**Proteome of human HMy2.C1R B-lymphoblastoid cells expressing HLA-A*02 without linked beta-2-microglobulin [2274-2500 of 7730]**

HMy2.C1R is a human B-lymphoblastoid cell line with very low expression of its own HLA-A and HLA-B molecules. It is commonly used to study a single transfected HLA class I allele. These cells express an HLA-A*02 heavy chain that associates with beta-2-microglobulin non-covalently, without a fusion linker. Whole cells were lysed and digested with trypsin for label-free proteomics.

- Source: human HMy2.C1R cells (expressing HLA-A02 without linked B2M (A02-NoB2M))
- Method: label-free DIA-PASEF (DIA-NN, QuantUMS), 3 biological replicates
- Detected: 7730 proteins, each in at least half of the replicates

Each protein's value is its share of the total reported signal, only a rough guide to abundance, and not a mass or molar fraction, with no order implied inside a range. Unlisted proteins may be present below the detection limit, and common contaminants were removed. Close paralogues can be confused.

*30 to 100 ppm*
- ABCB6 – ATP-binding cassette sub-family B member 6 [Q9NP58]
- ACOT13 – Acyl-coenzyme A thioesterase 13 [Q9NPJ3]
- ACTR1B – Beta-centractin [P42025]
- ADGRE5 – Adhesion G protein-coupled receptor E5 [P48960]
- ADPRH – ADP-ribosylhydrolase ARH1 [P54922]
- AGFG2 – Arf-GAP domain and FG repeat-containing protein 2 [O95081]
- AHCYL1 – S-adenosylhomocysteine hydrolase-like protein 1 [O43865]
- AKAP8L – A-kinase anchor protein 8-like [Q9ULX6]
- AMPD2 – AMP deaminase 2 [Q01433]
- AP3M1 – AP-3 complex subunit mu-1 [Q9Y2T2]
- APPL1 – DCC-interacting protein 13-alpha [Q9UKG1]
- ARFGEF2 – Brefeldin A-inhibited guanine nucleotide-exchange protein 2 [Q9Y6D5]
- ARHGEF2 – Rho guanine nucleotide exchange factor 2 [Q92974]
- ARID3A – AT-rich interactive domain-containing protein 3A [Q99856]
- ARL8A – ADP-ribosylation factor-like protein 8A [Q96BM9]
- ASF1A – Histone chaperone ASF1A [Q9Y294]
- ATF1 – Cyclic AMP-dependent transcription factor ATF-1 [P18846]
- ATP2B4 – Plasma membrane calcium-transporting ATPase 4 [P23634]
- BABAM1 – BRISC and BRCA1-A complex member 1 [Q9NWV8]
- BNIP1 – Vesicle transport protein SEC20 [Q12981]
- C11orf98 – Uncharacterized protein C11orf98 [E9PRG8]
- C19orf25 – UPF0449 protein C19orf25 [Q9UFG5]
- C8orf33 – UPF0488 protein C8orf33 [Q9H7E9]
- CASP10 – Caspase-10 [Q92851]
- CASP6 – Caspase-6 [P55212]
- CAST – Calpastatin [P20810]
- CBLB – E3 ubiquitin-protein ligase CBL-B [Q13191]
- CCDC43 – Coiled-coil domain-containing protein 43 [Q96MW1]
- CD58 – Lymphocyte function-associated antigen 3 [P19256]
- CDC23 – Cell division cycle protein 23 homolog [Q9UJX2]
- CHID1 – Chitinase domain-containing protein 1 [Q9BWS9]
- CHMP6 – Charged multivesicular body protein 6 [Q96FZ7]
- CNN3 – Calponin-3 [Q15417]
- COMMD8 – COMM domain-containing protein 8 [Q9NX08]
- COQ9 – Ubiquinone biosynthesis protein COQ9, mitochondrial [O75208]
- COX6B1 – Cytochrome c oxidase subunit 6B1 [P14854]
- CRYBG1 – Beta/gamma crystallin domain-containing protein 1 [Q9Y4K1]
- CSDE1 – Cold shock domain-containing protein E1 [O75534]
- CUL2 – Cullin-2 [Q13617]
- DCUN1D5 – DCN1-like protein 5 [Q9BTE7]
- DDX49 – Probable ATP-dependent RNA helicase DDX49 [Q9Y6V7]
- DDX56 – Probable ATP-dependent RNA helicase DDX56 [Q9NY93]
- DERPC – Decreased expression in renal and prostate cancer protein [P0CG12]
- EEA1 – Early endosome antigen 1 [Q15075]
- EIF2B5 – Translation initiation factor eIF2B subunit epsilon [Q13144]
- EMC4 – ER membrane protein complex subunit 4 [Q5J8M3]
- EMC7 – Endoplasmic reticulum membrane protein complex subunit 7 [Q9NPA0]
- EML2 – Echinoderm microtubule-associated protein-like 2 [O95834]
- EPS15 – Epidermal growth factor receptor substrate 15 [P42566]
- EPS15L1 – Epidermal growth factor receptor substrate 15-like 1 [Q9UBC2]
- ETHE1 – Persulfide dioxygenase ETHE1, mitochondrial [O95571]
- ETV6 – Transcription factor ETV6 [P41212]
- F11R – Junctional adhesion molecule A [Q9Y624]
- FAM76A – Protein FAM76A [Q8TAV0]
- FASTKD2 – FAST kinase domain-containing protein 2, mitochondrial [Q9NYY8]
- FECH – Ferrochelatase, mitochondrial [P22830]
- FIBP – Acidic fibroblast growth factor intracellular-binding protein [O43427]
- GATAD2B – Transcriptional repressor p66-beta [Q8WXI9]
- GCAT – 2-amino-3-ketobutyrate coenzyme A ligase, mitochondrial [O75600]
- GLE1 – mRNA export factor GLE1 [Q53GS7]
- GLG1 – Golgi apparatus protein 1 [Q92896]
- GLMN – Glomulin [Q92990]
- GNPDA2 – Glucosamine-6-phosphate deaminase 2 [Q8TDQ7]
- GNPNAT1 – Glucosamine 6-phosphate N-acetyltransferase [Q96EK6]
- GNS – N-acetylglucosamine-6-sulfatase [P15586]
- GPHN – Gephyrin [Q9NQX3]
- GTF2B – Transcription initiation factor IIB [Q00403]
- GTF2F1 – General transcription factor IIF subunit 1 [P35269]
- GTF3C4 – General transcription factor 3C polypeptide 4 [Q9UKN8]
- GTSF1 – Gametocyte-specific factor 1 [Q8WW33]
- GYPC – Glycophorin-C [P04921]
- HACL1 – 2-hydroxyacyl-CoA lyase 1 [Q9UJ83]
- HAUS6 – HAUS augmin-like complex subunit 6 [Q7Z4H7]
- HEXIM1 – Protein HEXIM1 [O94992]
- HMGCL – Hydroxymethylglutaryl-CoA lyase, mitochondrial [P35914]
- HPCAL1 – Hippocalcin-like protein 1 [P37235]
- HYPK – Huntingtin-interacting protein K [Q9NX55]
- IGBP1 – Immunoglobulin-binding protein 1 [P78318]
- IMPA1 – Inositol monophosphatase 1 [P29218]
- INF2 – Inverted formin-2 [Q27J81]
- INTS1 – Integrator complex subunit 1 [Q8N201]
- ITGB2 – Integrin beta-2 [P05107]
- JAGN1 – Protein jagunal homolog 1 [Q8N5M9]
- JSRP1 – Junctional sarcoplasmic reticulum protein 1 [Q96MG2]
- KDM1A – Lysine-specific histone demethylase 1A [O60341]
- KGD4 – Alpha-ketoglutarate dehydrogenase component 4 [P82909]
- KIF2C – Kinesin-like protein KIF2C [Q99661]
- KTN1 – Kinectin [Q86UP2]
- KYAT1 – Kynurenine--oxoglutarate transaminase 1 [Q16773]
- LACTB2 – Endoribonuclease LACTB2 [Q53H82]
- LAS1L – Ribosomal biogenesis protein LAS1L [Q9Y4W2]
- LIN7A – Protein lin-7 homolog A [O14910]
- LPXN – Leupaxin [O60711]
- LRPAP1 – Alpha-2-macroglobulin receptor-associated protein [P30533]
- LSM5 – U6 snRNA-associated Sm-like protein LSm5 [Q9Y4Y9]
- LYPLA2 – Acyl-protein thioesterase 2 [O95372]
- LYRM7 – Complex III assembly factor LYRM7 [Q5U5X0]
- MAGT1 – Dolichyl-diphosphooligosaccharide--protein glycosyltransferase subunit MAGT1 [Q9H0U3]
- MAN2B1 – Lysosomal alpha-mannosidase [O00754]
- MAP2K1 – Dual specificity mitogen-activated protein kinase kinase 1 [Q02750]
- MAPRE2 – Microtubule-associated protein RP/EB family member 2 [Q15555]
- MEF2D – Myocyte-specific enhancer factor 2D [Q14814]
- METAP1 – Methionine aminopeptidase 1 [P53582]
- METTL13 – eEF1A lysine and N-terminal methyltransferase [Q8N6R0]
- MICOS13 – MICOS complex subunit MIC13 [Q5XKP0]
- MMAB – Corrinoid adenosyltransferase MMAB [Q96EY8]
- MMS19 – MMS19 nucleotide excision repair protein homolog [Q96T76]
- MPG – DNA-3-methyladenine glycosylase [P29372]
- MPZL1 – Myelin protein zero-like protein 1 [O95297]
- MRPL1 – Large ribosomal subunit protein uL1m [Q9BYD6]
- MRPL22 – Large ribosomal subunit protein uL22m [Q9NWU5]
- MRPL3 – Large ribosomal subunit protein uL3m [P09001]
- MRPL37 – Large ribosomal subunit protein mL37 [Q9BZE1]
- MRPL39 – Large ribosomal subunit protein mL39 [Q9NYK5]
- MRPS16 – Small ribosomal subunit protein bS16m [Q9Y3D3]
- MRPS18B – Small ribosomal subunit protein mS40 [Q9Y676]
- MTMR14 – Phosphatidylinositol-3,5-bisphosphate 3-phosphatase MTMR14 [Q8NCE2]
- MYO1D – Unconventional myosin-Id [O94832]
- MYO9B – Unconventional myosin-IXb [Q13459]
- NBAS – NBAS subunit of NRZ tethering complex [A2RRP1]
- NCKAP1L – Nck-associated protein 1-like [P55160]
- NDUFB4 – NADH dehydrogenase [ubiquinone] 1 beta subcomplex subunit 4 [O95168]
- NDUFC2 – NADH dehydrogenase [ubiquinone] 1 subunit C2 [O95298]
- NOP10 – H/ACA ribonucleoprotein complex subunit 3 [Q9NPE3]
- NOSIP – Nitric oxide synthase-interacting protein [Q9Y314]
- NR3C1 – Glucocorticoid receptor [P04150]
- NUDT2 – Bis(5'-nucleosyl)-tetraphosphatase [asymmetrical] [P50583]
- NUP160 – Nuclear pore complex protein Nup160 [Q12769]
- NUP35 – Nucleoporin NUP35 [Q8NFH5]
- NUP50 – Nuclear pore complex protein Nup50 [Q9UKX7]
- ORC5 – Origin recognition complex subunit 5 [O43913]
- OSBP – Oxysterol-binding protein 1 [P22059]
- P4HA1 – Prolyl 4-hydroxylase subunit alpha-1 [P13674]
- PAIP1 – Polyadenylate-binding protein-interacting protein 1 [Q9H074]
- PAK1IP1 – p21-activated protein kinase-interacting protein 1 [Q9NWT1]
- PAXX – Protein PAXX [Q9BUH6]
- PCID2 – PCI domain-containing protein 2 [Q5JVF3]
- PDRG1 – p53 and DNA damage-regulated protein 1 [Q9NUG6]
- PDXP – Chronophin [Q96GD0]
- PEX14 – Peroxisomal membrane protein PEX14 [O75381]
- PIK3AP1 – Phosphoinositide 3-kinase adapter protein 1 [Q6ZUJ8]
- PIK3CD – Phosphatidylinositol 4,5-bisphosphate 3-kinase catalytic subunit delta isoform [O00329]
- PIP4K2B – Phosphatidylinositol 5-phosphate 4-kinase type-2 beta [P78356]
- PITRM1 – Presequence protease, mitochondrial [Q5JRX3]
- PLGRKT – Plasminogen receptor (KT) [Q9HBL7]
- PLOD3 – Multifunctional procollagen lysine hydroxylase and glycosyltransferase LH3 [O60568]
- POLR1A – DNA-directed RNA polymerase I subunit RPA1 [O95602]
- POLR1E – DNA-directed RNA polymerase I subunit RPA49 [Q9GZS1]
- POLR2A – DNA-directed RNA polymerase II subunit RPB1 [P24928]
- POLR2B – DNA-directed RNA polymerase II subunit RPB2 [P30876]
- PPIL3 – Peptidyl-prolyl cis-trans isomerase-like 3 [Q9H2H8]
- PPIL4 – Peptidyl-prolyl cis-trans isomerase-like 4 [Q8WUA2]
- PPP1CC – Serine/threonine-protein phosphatase PP1-gamma catalytic subunit [P36873]
- PPP1R8 – Nuclear inhibitor of protein phosphatase 1 [Q12972]
- PPP3CA – Protein phosphatase 3 catalytic subunit alpha [Q08209]
- PQBP1 – Polyglutamine-binding protein 1 [O60828]
- PRCC – Proline-rich protein PRCC [Q92733]
- PTBP2 – Polypyrimidine tract-binding protein 2 [Q9UKA9]
- PTP4A2 – Protein tyrosine phosphatase type IVA 2 [Q12974]
- PTPN7 – Tyrosine-protein phosphatase non-receptor type 7 [P35236]
- PURB – Transcriptional regulator protein Pur-beta [Q96QR8]
- PWP1 – Periodic tryptophan protein 1 homolog [Q13610]
- QKI – KH domain-containing RNA-binding protein QKI [Q96PU8]
- RAB3D – Ras-related protein Rab-3D [O95716]
- RABEP1 – Rab GTPase-binding effector protein 1 [Q15276]
- RABL3 – Rab-like protein 3 [Q5HYI8]
- RABL6 – Rab-like protein 6 [Q3YEC7]
- RBM17 – Splicing factor 45 [Q96I25]
- RBM25 – RNA-binding protein 25 [P49756]
- RBX1 – E3 ubiquitin-protein ligase RBX1 [P62877]
- REL – Proto-oncogene c-Rel [Q04864]
- RMC1 – Regulator of MON1-CCZ1 complex [Q96DM3]
- RRAGC – Ras-related GTP-binding protein C [Q9HB90]
- RUNX3 – Runt-related transcription factor 3 [Q13761]
- S100A4 – Protein S100-A4 [P26447]
- SDHC – Succinate dehydrogenase cytochrome b560 subunit, mitochondrial [Q99643]
- SKIC2 – Superkiller complex protein 2 [Q15477]
- SKIC3 – Superkiller complex protein 3 [Q6PGP7]
- SLC16A1 – Monocarboxylate transporter 1 [P53985]
- SLC25A10 – Mitochondrial dicarboxylate carrier [Q9UBX3]
- SLC44A2 – Choline transporter-like protein 2 [Q8IWA5]
- SMARCD2 – SWI/SNF-related matrix-associated actin-dependent regulator of chromatin subfamily D member 2 [Q92925]
- SPAG1 – Sperm-associated antigen 1 [Q07617]
- SQSTM1 – Sequestosome-1 [Q13501]
- SRP19 – Signal recognition particle 19 kDa protein [P09132]
- STAU1 – Double-stranded RNA-binding protein Staufen homolog 1 [O95793]
- STX11 – Syntaxin-11 [O75558]
- STX4 – Syntaxin-4 [Q12846]
- STX8 – Syntaxin-8 [Q9UNK0]
- SUPT5H – Transcription elongation factor SPT5 [O00267]
- SYNGR3 – Synaptogyrin-3 [O43761]
- TAP2 – Antigen peptide transporter 2 [Q03519]
- TARS2 – Threonine--tRNA ligase, mitochondrial [Q9BW92]
- TBC1D15 – TBC1 domain family member 15 [Q8TC07]
- TBCD – Tubulin-specific chaperone D [Q9BTW9]
- TFEB – Transcription factor EB [P19484]
- THOC1 – THO complex subunit 1 [Q96FV9]
- TIMM50 – Mitochondrial import inner membrane translocase subunit TIM50 [Q3ZCQ8]
- TMED7 – Transmembrane emp24 domain-containing protein 7 [Q9Y3B3]
- TMEM97 – Sigma intracellular receptor 2 [Q5BJF2]
- TMUB1 – Transmembrane and ubiquitin-like domain-containing protein 1 [Q9BVT8]
- TMX4 – Thioredoxin-related transmembrane protein 4 [Q9H1E5]
- TOE1 – Target of EGR1 protein 1 [Q96GM8]
- TPP2 – Tripeptidyl-peptidase 2 [P29144]
- TRAPPC6A – Trafficking protein particle complex subunit 6A [O75865]
- TRIP12 – E3 ubiquitin-protein ligase TRIP12 [Q14669]
- TRMT61A – tRNA (adenine(58)-N(1))-methyltransferase catalytic subunit TRMT61A [Q96FX7]
- TSPYL5 – Testis-specific Y-encoded-like protein 5 [Q86VY4]
- TTC27 – Tetratricopeptide repeat protein 27 [Q6P3X3]
- TUBG1 – Tubulin gamma-1 chain [P23258]
- TXLNA – Alpha-taxilin [P40222]
- UBA3 – NEDD8-activating enzyme E1 catalytic subunit [Q8TBC4]
- UBE3A – Ubiquitin-protein ligase E3A [Q05086]
- UBL4A – Ubiquitin-like protein 4A [P11441]
- UBLCP1 – Ubiquitin-like domain-containing CTD phosphatase 1 [Q8WVY7]
- UBR7 – Putative E3 ubiquitin-protein ligase UBR7 [Q8N806]
- UFC1 – Ubiquitin-fold modifier-conjugating enzyme 1 [Q9Y3C8]
- UPF3B – Regulator of nonsense transcripts 3B [Q9BZI7]
- URB1 – Nucleolar pre-ribosomal-associated protein 1 [O60287]
- VAC14 – Protein VAC14 homolog [Q08AM6]
- WASF2 – Actin-binding protein WASF2 [Q9Y6W5]
- WASHC5 – WASH complex subunit 5 [Q12768]
- WBP11 – WW domain-binding protein 11 [Q9Y2W2]
- WDR18 – WD repeat-containing protein 18 [Q9BV38]
- XRN1 – 5'-3' exoribonuclease 1 [Q8IZH2]
- YTHDC2 – 3'-5' RNA helicase YTHDC2 [Q9H6S0]
- ZCCHC8 – Zinc finger CCHC domain-containing protein 8 [Q6NZY4]